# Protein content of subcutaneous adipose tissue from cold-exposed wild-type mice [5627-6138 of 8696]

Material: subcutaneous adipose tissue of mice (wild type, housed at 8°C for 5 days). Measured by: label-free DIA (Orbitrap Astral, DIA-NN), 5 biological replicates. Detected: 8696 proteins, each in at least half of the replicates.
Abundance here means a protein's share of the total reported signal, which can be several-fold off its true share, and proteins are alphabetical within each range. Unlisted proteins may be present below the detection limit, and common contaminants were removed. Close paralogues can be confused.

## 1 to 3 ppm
Protein AAR2 homolog (Aar2)
ATP-binding cassette sub-family C member 5 (Abcc5)
Phospholipase ABHD3 (Abhd3)
Abl interactor 2 (Abi2)
Long-chain-fatty-acid--CoA ligase ACSBG1 (Acsbg1)
Actin-related protein 8 (Actr8)
Double-stranded RNA-specific editase 1 (Adarb1)
Adenylate cyclase type 4 (Adcy4)
Adhesion G protein-coupled receptor E1 (Adgre1)
Actin filament-associated protein 1-like 1 (Afap1l1)
Actin filament-associated protein 1-like 2 (Afap1l2)
Protein argonaute-3 (Ago3)
Agrin (Agrn)
Cytosolic carboxypeptidase 1 (Agtpbp1)
Allograft inflammatory factor 1 (Aif1)
A-kinase anchor protein 7 isoform gamma (Akap7)
Proline-rich AKT1 substrate 1 (Akt1s1)
Anaphase-promoting complex subunit 7 (Anapc7)
Protein angel homolog 2 (Angel2)
Ankyrin-3 (Ank3)
Serine/threonine-protein phosphatase 6 regulatory ankyrin repeat subunit A (Ankrd28)
AP-3 complex subunit sigma-2 (Ap3s2)
AP-4 complex subunit sigma-1 (Ap4s1)
Amyloid-beta A4 precursor protein-binding family A member 3 (Apba3)
Amyloid protein-binding protein 2 (Appbp2)
Rho GTPase-activating protein 10 (Arhgap10)
Rho GTPase-activating protein 15 (Arhgap15)
Rho GTPase-activating protein 6 (Arhgap6)
Rho guanine nucleotide exchange factor 15 (Arhgef15)
ADP-ribosylation factor-like protein 15 (Arl15)
Armadillo repeat-containing X-linked protein 3 (Armcx3)
Arrestin domain-containing protein 1 (Arrdc1)
Autophagy-related protein 2 homolog A (Atg2a)
Atlastin-1 (Atl1)
Serine-protein kinase ATM (Atm)
Sodium/potassium-transporting ATPase subunit alpha-3 (Atp1a3)
Sodium/potassium-transporting ATPase subunit beta-2 (Atp1b2)
Calcium-transporting ATPase type 2C member 1 (Atp2c1)
V-type proton ATPase subunit d 2 (Atp6v0d2)
ATP synthase subunit C lysine N-methyltransferase (Atpsckmt)
Beta-1,3-galactosyltransferase 6 (B3galt6)
Bcl2-associated agonist of cell death (Bad)
BAG family molecular chaperone regulator 2 (Bag2)
Brain acid soluble protein 1 (Basp1)
B-cell lymphoma/leukemia 10 (Bcl10)
Biogenesis of lysosome-related organelles complex 1 subunit 4 (Bloc1s4)
BCL2/adenovirus E1B 19 kDa protein-interacting protein 2 (Bnip2)
Brother of CDO (Boc)
Bcl-2-related ovarian killer protein (Bok)
Bromodomain-containing protein 2 (Brd2)
Tyrosine-protein kinase BTK (Btk)
Complement C1q tumor necrosis factor-related protein 1 (C1qtnf1)
Complement C1q tumor necrosis factor-related protein 7 (C1qtnf7)
Complement C1r subcomponent-like protein (C1rl)
C2 domain-containing protein 2 (C2cd2)
Cullin-associated NEDD8-dissociated protein 2 (Cand2)
Caspase recruitment domain-containing protein 10 (Card10)
Cytosolic arginine sensor for mTORC1 subunit 1 (Castor1)
Cytosolic arginine sensor for mTORC1 subunit 2 (Castor2)
Core-binding factor subunit beta (Cbfb)
Coiled-coil domain-containing protein 28B (Ccdc28b)
C-C motif chemokine 9 (Ccl9)
Cyclin-T1 (Ccnt1)
Hsp90 co-chaperone Cdc37-like 1 (Cdc37l1)
Cyclin-dependent kinase 16 (Cdk16)
Cyclin-dependent kinase 7 (Cdk7)
Cyclin-dependent kinase 9 (Cdk9)
Cyclin-dependent kinase 4 inhibitor C (Cdkn2c)
CCAAT/enhancer-binding protein beta (Cebpb)
Protein CEBPZOS (Cebpzos)
Chymotrypsin-like elastase family member 2A (Cela2a)
Cadherin EGF LAG seven-pass G-type receptor 3 (Celsr3)
Cell surface hyaluronidase (Cemip2)
Centrosomal protein of 131 kDa (Cep131)
Centrosome-associated protein 350 (Cep350)
Inactive glycosyltransferase 25 family member 3 (Cercam)
Centrin-2 (Cetn2)
Coiled-coil-helix-coiled-coil-helix domain-containing protein 7 (Chchd7)
Neural cell adhesion molecule L1-like protein (Chl1)
Chromatin target of PRMT1 protein (Chtop)
Cytosolic iron-sulfur assembly component 2A (Ciao2a)
Cytosolic iron-sulfur assembly component 2B (Ciao2b)
H(+)/Cl(-) exchange transporter 3 (Clcn3)
Claudin-19 (Cldn19)
Chymase (Cma1)
CKLF-like MARVEL transmembrane domain-containing protein 7 (Cmtm7)
CCR4-NOT transcription complex subunit 2 (Cnot2)
Ciliary neurotrophic factor (Cntf)
Cytochrome c oxidase assembly protein COX18, mitochondrial (Cox18)
Cytoplasmic polyadenylation element-binding protein 4 (Cpeb4)
Carboxypeptidase M (Cpm)
Cardiolipin synthase (CMP-forming) (Crls1)
Casein kinase I isoform delta (Csnk1d)
Casein kinase I isoform gamma-3 (Csnk1g3)
Cleavage stimulation factor subunit 3 (Cstf3)
CBP80/20-dependent translation initiation factor (Ctif)
Catenin alpha-2 (Ctnna2)
Chymotrypsinogen B (Ctrb1)
Cytoplasmic tRNA 2-thiolation protein 2 (Ctu2)
Spliceosome-associated protein CWC27 homolog (Cwc27)
CWF19-like protein 1 (Cwf19l1)
Cytochrome P450 2B19 (Cyp2b19)
Cytochrome P450 2J6 (Cyp2j6)
D-2-hydroxyglutarate dehydrogenase, mitochondrial (D2hgdh)
Disheveled-associated activator of morphogenesis 2 (Daam2)
Dopamine beta-hydroxylase (Dbh)
DET1- and DDB1-associated protein 1 (Dda1)
Probable ATP-dependent RNA helicase DDX20 (Ddx20)
Diacylglycerol kinase delta (Dgkd)
Diacylglycerol kinase eta (Dgkh)
Diacylglycerol kinase zeta (Dgkz)
Probable ATP-dependent RNA helicase DHX34 (Dhx34)
Divergent protein kinase domain 2A (Dipk2a)
DNA methyltransferase 1-associated protein 1 (Dmap1)
Myotonin-protein kinase (Dmpk)
Dystrophia myotonica WD repeat-containing protein (Dmwd)
Deoxyribonuclease-2-alpha (Dnase2)
DNA (cytosine-5)-methyltransferase 1 (Dnmt1)
2-(3-amino-3-carboxypropyl)histidine synthase subunit 1 (Dph1)
Diphthine--ammonia ligase (Dph6)
Diphthine methyltransferase (Dph7)
Dystrophin-related protein 2 (Drp2)
Dual specificity protein phosphatase 19 (Dusp19)
Decapping and exoribonuclease protein (Dxo)
Dual specificity tyrosine-phosphorylation-regulated kinase 1A (Dyrk1a)
Eosinophil cationic protein 2 (Ear2)
Transcription factor COE1 (Ebf1)
Transcription factor COE3 (Ebf3)
ER degradation-enhancing alpha-mannosidase-like protein 1 (Edem1)
EEF1A lysine methyltransferase 2 (Eef1akmt2)
EEIG family member 2 (Eeig2)
EF-hand domain-containing protein D1 (Efhd1)
EH domain-binding protein 1 (Ehbp1)
Eukaryotic translation initiation factor 2-alpha kinase 3 (Eif2ak3)
Eukaryotic translation initiation factor 4E type 2 (Eif4e2)
Eukaryotic translation initiation factor 4E transporter (Eif4enif1)
Gamma-enolase (Eno2)
Enhancer of rudimentary homolog (Erh)
Electron transfer flavoprotein beta subunit lysine methyltransferase (Etfbkmt)
Ethanolamine kinase 1 (Etnk1)
Protein eva-1 homolog A (Eva1a)
Exosome complex component CSL4 (Exosc1)
Coagulation factor IX (F9)
Extracellular serine/threonine protein kinase FAM20C (Fam20c)
F-box DNA helicase 1 (Fbh1)
F-box/LRR-repeat protein 15 (Fbxl15)
F-box/LRR-repeat protein 4 (Fbxl4)
F-box only protein 30 (Fbxo30)
F-box only protein 9 (Fbxo9)
F-box/WD repeat-containing protein 8 (Fbxw8)
High affinity immunoglobulin epsilon receptor subunit gamma (Fcer1g)
Tyrosine-protein kinase Fes/Fps (Fes)
Fibroblast growth factor receptor 1 (Fgfr1)
Fibroblast growth factor receptor-like 1 (Fgfrl1)
Filamin-A-interacting protein 1 (Filip1)
Friend leukemia integration 1 transcription factor (Fli1)
Fibromodulin (Fmod)
Fructosamine-3-kinase (Fn3k)
Fibronectin type-III domain-containing protein 3A (Fndc3a)
Protein FRG1 (Frg1)
Ferric-chelate reductase 1 (FRRS1)
Fucose mutarotase (Fuom)
Frizzled-1 (Fzd1)
Gamma-aminobutyric acid receptor-associated protein-like 1 (Gabarapl1)
Polypeptide N-acetylgalactosaminyltransferase 1 (Galnt1)
Growth arrest-specific protein 6 (Gas6)
Transcriptional repressor p66 alpha (Gatad2a)
Hexokinase-4 (Gck)
Lysophospholipase D GDPD1 (Gdpd1)
GDP-D-glucose phosphorylase 1 (Gdpgp1)
GRB10-interacting GYF protein 1 (Gigyf1)
GTPase IMAP family member 9 (Gimap9)
Gap junction alpha-1 protein (Gja1)
Glycerol kinase 5 (Gk5)
Glomulin (Glmn)
Glutaredoxin-2, mitochondrial (Glrx2)
Glutaminase liver isoform, mitochondrial (Gls2)
Interferon-gamma-inducible GTPase 10 (Gm12250)
Guanine nucleotide-binding protein G(I)/G(S)/G(O) subunit gamma-11 (Gng11)
N-acetylglucosamine-1-phosphotransferase subunits alpha/beta (Gnptab)
Golgi phosphoprotein 3-like (Golph3l)
Platelet glycoprotein Ib alpha chain (Gp1ba)
Protein GPR108 (Gpr108)
Integral membrane protein GPR137B (Gpr137b)
Golgi pH regulator (Gpr89)
G-protein coupled receptor family C group 5 member B (Gprc5b)
Growth hormone-regulated TBC protein 1 (Grtp1)
Glutathione S-transferase A1 (Gsta1)
General transcription factor 3C polypeptide 1 (Gtf3c1)
General transcription factor 3C polypeptide 2 (Gtf3c2)
General transcription factor 3C polypeptide 5 (Gtf3c5)
Glucoside xylosyltransferase 1 (Gxylt1)
Class II histocompatibility antigen, M beta 1 chain (H2-DMb1)
H-2 class I histocompatibility antigen, Q7 alpha chain (H2-Q7)
H-2 class I histocompatibility antigen, Q8 alpha chain (H2-Q8)
Intracellular hyaluronan-binding protein 4 (Habp4)
5'-deoxynucleotidase HDDC2 (Hddc2)
Hypoxia-inducible factor 1-alpha inhibitor (Hif1an)
BLOC-3 complex member HPS1 (Hps1)
BLOC-2 complex member HPS3 (Hps3)
NADPH-dependent 3-keto-steroid reductase Hsd3b5 (Hsd3b5)
Serine protease HTRA1 (Htra1)
Serine protease HTRA3 (Htra3)
Protein-S-isoprenylcysteine O-methyltransferase (Icmt)
Probable gluconokinase (Idnk)
Intraflagellar transport protein 81 homolog (Ift81)
Immunoglobulin heavy variable 1-84 (Ighv1-84)
U3 small nucleolar ribonucleoprotein protein IMP4 (Imp4)
Integrator complex subunit 8 (Ints8)
Integrator complex subunit 9 (Ints9)
Interleukin-1 receptor-associated kinase-like 2 (Irak2)
Interleukin-1 receptor-associated kinase 3 (Irak3)
Interferon regulatory factor 2-binding protein 1 (Irf2bp1)
Interferon regulatory factor 2-binding protein 2 (Irf2bp2)
Interferon regulatory factor 5 (Irf5)
Interferon-stimulated 20 kDa exonuclease-like 2 (Isg20l2)
Integrin alpha-2 (Itga2)
Integral membrane protein 2C (Itm2c)
Tyrosine-protein kinase JAK2 (Jak2)
Tyrosine-protein kinase JAK3 (Jak3)
Junction-mediating and -regulatory protein (Jmy)
Transcription factor JunD (Jund)
Histone acetyltransferase KAT7 (Kat7)
BTB/POZ domain-containing protein KCTD3 (Kctd3)
Glycine N-acyltransferase-like protein Keg1 (Keg1)
Uncharacterized protein KIAA1671 (Kiaa1671)
Kelch domain-containing protein 2 (Klhdc2)
Importin subunit alpha-1 (Kpna2)
Keratin, type I cytoskeletal 18 (Krt18)
Kinase suppressor of Ras 1 (Ksr1)
Ribosomal biogenesis protein LAS1L (Las1l)
Neutrophil gelatinase-associated lipocalin (Lcn2)
RNA polymerase-associated protein LEO1 (Leo1)
Leptin receptor gene-related protein (Leprot)
Protein lin-7 homolog A (Lin7a)
Serine/threonine-protein kinase LMTK2 (Lmtk2)
Lysophosphatidylcholine acyltransferase 1 (Lpcat1)
Phosphatidate phosphatase LPIN3 (Lpin3)
Leucine-rich repeat and WD repeat-containing protein 1 (LRWD1)
U6 snRNA-associated Sm-like protein LSm1 (Lsm1)
U6 snRNA-associated Sm-like protein LSm3 (Lsm3)
LYR motif-containing protein 2 (Lyrm2)
MAP kinase-activating death domain protein (Madd)
Melanoma-associated antigen D1 (Maged1)
Mitogen-activated protein kinase kinase kinase 7 (Map3k7)
Ensconsin (Map7)
Mitogen-activated protein kinase-binding protein 1 (Mapkbp1)
Microtubule-associated serine/threonine-protein kinase 4 (Mast4)
Methyl-CpG-binding domain protein 2 (Mbd2)
Guanine nucleotide exchange factor DBS (Mcf2l)
DNA replication licensing factor MCM7 (Mcm7)
Chromatin modification-related protein MEAF6 (Meaf6)
Mediator of RNA polymerase II transcription subunit 24 (Med24)
Mesenteric estrogen-dependent adipogenesis protein (Medag)
Tyrosine-protein kinase Mer (Mertk)
N(6)-adenosine-methyltransferase catalytic subunit METTL3 (Mettl3)
Lysosomal dipeptide transporter MFSD1 (Mfsd1)
Mitochondrial genome maintenance exonuclease 1 (Mgme1)
MICAL-like protein 2 (Micall2)
MHC class I-like protein MILL2 (Mill2)
MIT domain-containing protein 1 (Mitd1)
Vacuolar fusion protein MON1 homolog A (Mon1a)
M-phase phosphoprotein 6 (Mphosph6)
Double-strand break repair protein MRE11 (Mre11)
rRNA methyltransferase 2, mitochondrial (Mrm2)
Large ribosomal subunit protein mL50 (Mrpl50)
DNA mismatch repair protein Msh2 (Msh2)
DNA mismatch repair protein Msh6 (Msh6)
Macrophage scavenger receptor types I and II (Msr1)
Methionyl-tRNA formyltransferase, mitochondrial (Mtfmt)
Myotubularin-related protein 12 (Mtmr12)
5-taurinomethyluridine-[tRNA] synthase subunit MTO1, mitochondrial (Mto1)
Protein MTSS 1 (Mtss1)
Mitochondrial ubiquitin ligase activator of NFKB 1 (Mul1)
Unconventional myosin-VIIa (Myo7a)
NGFI-A-binding protein 2 (Nab2)
Baculoviral IAP repeat-containing protein 1b (Naip2)
N-acylneuraminate-9-phosphatase (Nanp)
Alpha/beta-tubulin-N-acetyltransferase 9 (Nat9)
Neurobeachin (Nbea)
Neurobeachin-like protein 2 (Nbeal2)
Neurocalcin-delta (Ncald)
Neurocan core protein (Ncan)
Neutrophil cytosol factor 4 (Ncf4)
Cytoplasmic protein NCK2 (Nck2)
NCK-interacting protein with SH3 domain (Nckipsd)
NADPH-dependent diflavin oxidoreductase 1 (Ndor1)
Protein NEDD1 (Nedd1)
Serine/threonine-protein kinase Nek6 (Nek6)
Nuclear envelope integral membrane protein 1 (Nemp1)
Nexilin (Nexn)
Merlin (Nf2)
Nuclear factor of activated T-cells, cytoplasmic 1 (Nfatc1)
Nipped-B-like protein (Nipbl)
RNA-binding protein NOB1 (Nob1)
Carboxyl-terminal PDZ ligand of neuronal nitric oxide synthase protein (Nos1ap)
RNA-binding protein Nova-1 (Nova1)
RNA-binding protein Nova-2 (Nova2)
Neural proliferation differentiation and control protein 1 (Npdc1)
Neuropilin-2 (Nrp2)
5-cytosine rRNA methyltransferase NSUN4 (Nsun4)
5'-nucleotidase domain-containing protein 1 (Nt5dc1)
Mitochondrial coenzyme A diphosphatase NUDT8 (Nudt8)
Nucleoporin NUP42 (Nup42)
Nuclear valosin-containing protein-like (Nvl)
Olfactomedin-like protein 3 (Olfml3)
Ubiquitin thioesterase otulin (Otulin)
Ig kappa chain V-V region HP 124E1 (P01647)
Ig kappa chain V-VI region XRPC 44 (P01675)
PRKC apoptosis WT1 regulator protein (Pawr)
Protein polybromo-1 (Pbrm1)
Poly(rC)-binding protein 3 (Pcbp3)
Protein RRP5 homolog (Pdcd11)
High affinity 3',5'-cyclic-AMP phosphodiesterase 7A (Pde7a)
All trans-polyprenyl-diphosphate synthase PDSS1 (Pdss1)
Protein PET100 homolog, mitochondrial (Pet100)
Phosphoglycerate kinase 2 (Pgk2)
Pyroglutamyl-peptidase 1 (Pgpep1)
PH domain leucine-rich repeat-containing protein phosphatase 1 (Phlpp1)
Pyridoxal phosphate phosphatase PHOSPHO2 (Phospho2)
Piezo-type mechanosensitive ion channel component 1 (Piezo1)
Glucosaminyl-phosphatidylinositol-acyltransferase PIGW (Pigw)
Phosphatidylinositol 4,5-bisphosphate 3-kinase catalytic subunit gamma isoform (Pik3cg)
Cytoplasmic phosphatidylinositol transfer protein 1 (Pitpnc1)
Secretory phospholipase A2 receptor (Pla2r1)
Urokinase plasminogen activator surface receptor (Plaur)
Phospholipase D1 (Pld1)
Plastin-1 (Pls1)
Myelin P2 protein (Pmp2)
Protein O-glucosyltransferase 2 (Poglut2)
DNA polymerase delta catalytic subunit (Pold1)
DNA-directed RNA polymerase II subunit RPB7 (Polr2g)
DNA-directed RNA polymerases I, II, and III subunit RPABC5 (Polr2l)
DNA-directed RNA polymerase III subunit RPC2 (Polr3b)
DNA-directed RNA polymerase III subunit RPC8 (Polr3h)
Protein O-mannosyl-transferase 2 (Pomt2)
Liprin-alpha-3 (Ppfia3)
Peptidyl-prolyl cis-trans isomerase E (Ppie)
RING-type E3 ubiquitin-protein ligase PPIL2 (Ppil2)
Serine/threonine-protein phosphatase 1 regulatory subunit 10 (Ppp1r10)
E3 ubiquitin-protein ligase PPP1R11 (Ppp1r11)
Nuclear inhibitor of protein phosphatase 1 (Ppp1r8)
Serine/threonine-protein phosphatase 6 regulatory subunit 2 (Ppp6r2)
Bone marrow proteoglycan (Prg2)
Protein kinase C eta type (Prkch)
Mitochondrial ribonuclease P catalytic subunit (Prorp)
Proline-rich protein 12 (Prr12)
Phosphatidylserine synthase 1 (Ptdss1)
Pumilio homolog 2 (Pum2)
Pumilio homolog 3 (Pum3)
Pseudouridylate synthase 7 homolog (Pus7)
Apoptosis-associated speck-like protein containing a CARD (Pycard)
Pyrin and HIN domain-containing protein 1 (Pyhin1)
Uncharacterized protein KIAA0930 homolog (Q3UE31)
UPF0235 protein C15orf40 homolog (Q9CRC3)
Mitochondrial protein C2orf69 homolog (Q9D9H8)
Glutamyl-tRNA(Gln) amidotransferase subunit A, mitochondrial (Qrsl1)
Coiled-coil domain-containing protein R3HCC1L (R3hcc1l)
Ras-related protein Rab-6B (Rab6b)
Rab9 effector protein with kelch motifs (Rabepk)
Rab GTPase-activating protein 1-like (Rabgap1l)
Rab-like protein 3 (Rabl3)
RalA-binding protein 1 (Ralbp1)
Rap guanine nucleotide exchange factor 2 (Rapgef2)
RNA-binding protein 27 (Rbm27)
RNA-binding protein with multiple splicing 2 (Rbpms2)
Calcipressin-1 (Rcan1)
Reticulocalbin-1 (Rcn1)
CapZ-interacting protein (Rcsd1)
Resistin-like alpha (Retnla)
Regulator of G-protein signaling 10 (Rgs10)
Regulator of G-protein signaling 18 (Rgs18)
Regulator of G-protein signaling 7-binding protein (Rgs7bp)
Ammonium transporter Rh type A (Rhag)
Rho-related GTP-binding protein RhoD (Rhod)
Rho-related GTP-binding protein RhoQ (Rhoq)
Protein RIC-3 (Ric3)
Ribonuclease T2-A (Rnaset2a/Rnaset2b)
E3 ubiquitin-protein ligase RNF185 (Rnf185)
E3 ubiquitin-protein ligase BRE1A (Rnf20)
RNA polymerase II-associated protein 1 (Rpap1)
Ribonucleoside-diphosphate reductase subunit M2 B (Rrm2b)
Ribosomal L1 domain-containing protein 1 (Rsl1d1)
RNA polymerase-associated protein RTF1 homolog (Rtf1)
Reticulon-1 (Rtn1)
RWD domain-containing protein 1 (Rwdd1)
Retinoic acid receptor RXR-alpha (Rxra)
Retinoic acid receptor RXR-beta (Rxrb)
Sphingosine 1-phosphate receptor 1 (S1pr1)
Protein SAAL1 (Saal1)
SAYSvFN domain-containing protein 1 (Saysd1)
Scinderin (Scin)
Succinate dehydrogenase assembly factor 2, mitochondrial (Sdhaf2)
Selenoprotein W (Selenow)
Semaphorin-4A (Sema4a)
Glia-derived nexin (Serpine2)
Secreted frizzled-related protein 1 (Sfrp1)
Splicing factor, suppressor of white-apricot homolog (Sfswap)
SH2B adapter protein 1 (Sh2b1)
Paired amphipathic helix protein Sin3b (Sin3b)
SLAIN motif-containing protein 2 (Slain2)
Solute carrier family 25 member 33 (Slc25a33)
Solute carrier family 25 member 36 (Slc25a36)
Mitochondrial glutathione transporter SLC25A39 (Slc25a39)
Solute carrier family 25 member 45 (Slc25a45)
Proton myo-inositol cotransporter (Slc2a13)
Zinc transporter 6 (Slc30a6)
Zinc transporter ZIP11 (Slc39a11)
Heme transporter HRG1 (Slc48a1)
Solute carrier family 49 member 4 (Slc49a4)
Sodium-dependent noradrenaline transporter (Slc6a2)
Sodium- and chloride-dependent taurine transporter (Slc6a6)
Y+L amino acid transporter 2 (Slc7a6)
Large neutral amino acids transporter small subunit 2 (Slc7a8)
Small acidic protein (Smap)
SWI/SNF complex subunit SMARCC1 (Smarcc1)
Nonsense-mediated mRNA decay factor SMG8 (Smg8)
Small integral membrane protein 8 (Smim8)
Survival of motor neuron-related-splicing factor 30 (Smndc1)
Spermine synthase (Sms)
Smad nuclear-interacting protein 1 (Snip1)
Sorting nexin-11 (Snx11)
Sorting nexin-30 (Snx30)
Sortilin-related receptor (Sorl1)
Son of sevenless homolog 2 (Sos2)
Spermatogenesis-associated serine-rich protein 2 (Spats2)
SPATS2-like protein (Spats2l)
Spondin-1 (Spon1)
SRSF protein kinase 2 (Srpk2)
RNA polymerase II subunit A C-terminal domain phosphatase SSU72 (Ssu72)
Starch-binding domain-containing protein 1 (Stbd1)
Stromal interaction molecule 2 (Stim2)
Serine/threonine-protein kinase 11-interacting protein (Stk11ip)
Serine/threonine-protein kinase 16 (Stk16)
Serine/threonine-protein kinase 4 (Stk4)
Spermatid perinuclear RNA-binding protein (Strbp)
Synapsin-2 (Syn2)
TBC1 domain family member 1 (Tbc1d1)
TBC1 domain family member 10B (Tbc1d10b)
TBC1 domain family member 23 (Tbc1d23)
Transducin beta-like protein 3 (Tbl3)
TRPM8 channel-associated factor 1 (Tcaf1)
Transcription factor 20 (Tcf20)
Tudor domain-containing protein 3 (Tdrd3)
Thrombospondin-2 (Thbs2)
Thrombospondin-4 (Thbs4)
Protein THEMIS2 (Themis2)
Thymidine kinase 2, mitochondrial (Tk2)
Toll-like receptor 2 (Tlr2)
Transmembrane 7 superfamily member 3 (Tm7sf3)
Protein TMED8 (Tmed8)
Transmembrane protein 119 (Tmem119)
Transmembrane protein 214 (Tmem214)
Membralin (Tmem259)
Transmembrane protein 53 (Tmem53)
Mechanosensitive cation channel TMEM63A (Tmem63a)
Tropomodulin-1 (Tmod1)
Thymosin beta-4 (Tmsb4x)
Trinucleotide repeat-containing gene 6B protein (Tnrc6b)
TOM1-like protein 1 (Tom1l1)
Torsin-2A (Tor2a)
Thiamine pyrophosphokinase 1 (Tpk1)
TraB domain-containing protein (Trabd)
TNF receptor-associated factor 3 (Traf3)
Translocating chain-associated membrane protein 2 (Tram2)
Thyrotropin-releasing hormone-degrading ectoenzyme (Trhde)
tRNA dimethylallyltransferase (Trit1)
Hamartin (Tsc1)
Pre-rRNA-processing protein TSR1 homolog (Tsr1)
Thiosulfate sulfurtransferase/rhodanese-like domain-containing protein 3 (Tstd3)
Tetratricopeptide repeat protein 28 (Ttc28)
Tetratricopeptide repeat protein 5 (Ttc5)
Tubulin--tyrosine ligase (Ttl)
Alpha-tocopherol transfer protein-like (Ttpal)
Thioredoxin domain-containing protein 15 (Txndc15)
Non-receptor tyrosine-protein kinase TYK2 (Tyk2)
Ubiquitin-associated domain-containing protein 1 (Ubac1)
Ubiquitin-associated domain-containing protein 2 (Ubac2)
Ubiquitin-conjugating enzyme E2 E2 (Ube2e2)
NEDD8-conjugating enzyme UBE2F (Ube2f)
Ubiquitin-conjugating enzyme E2 G1 (Ube2g1)
Upstream-binding protein 1 (Ubp1)
Ubiquitin domain-containing protein 1 (Ubtd1)
UDP-glucuronosyltransferase 1A1 (Ugt1a1)
UDP-glucuronosyltransferase 2A3 (Ugt2a3)
UDP-glucuronosyltransferase 3A2 (Ugt3a2)
RING finger protein unkempt homolog (Unk)
Uracil phosphoribosyltransferase homolog (Uprt)
Ubiquinol-cytochrome-c reductase complex assembly factor 3 (Uqcc3)
Harmonin-binding protein USHBP1 (Ushbp1)
Ubiquitin carboxyl-terminal hydrolase 3 (Usp3)
Something about silencing protein 10 (Utp3)
U3 small nucleolar RNA-associated protein 4 homolog (Utp4)
Serine/threonine-protein kinase VRK2 (Vrk2)
Actin nucleation-promoting factor WAS (Was)
WD repeat- and FYVE domain-containing protein 4 (Wdfy4)
WD repeat-containing protein 35 (Wdr35)
NEDD4-like E3 ubiquitin-protein ligase WWP1 (Wwp1)
Solute carrier family 53 member 1 (Xpr1)
Xylosyltransferase 2 (Xylt2)
Threonylcarbamoyl-AMP synthase (Yrdc)
Zinc finger CCCH domain-containing protein 11A (Zc3h11a)
Palmitoyltransferase ZDHHC13 (Zdhhc13)
Palmitoyltransferase ZDHHC6 (Zdhhc6)
AN1-type zinc finger protein 6 (Zfand6)
Zinc fingers and homeoboxes protein 2 (Zhx2)
Zinc fingers and homeoboxes protein 3 (Zhx3)
Zinc finger MIZ domain-containing protein 1 (Zmiz1)
Zinc finger protein 143 (Znf143)
Zinc finger protein 512 (Znf512)
E3 ubiquitin-protein ligase ZNF598 (Znf598)
Zinc finger and SCAN domain-containing protein 26 (Zscan26)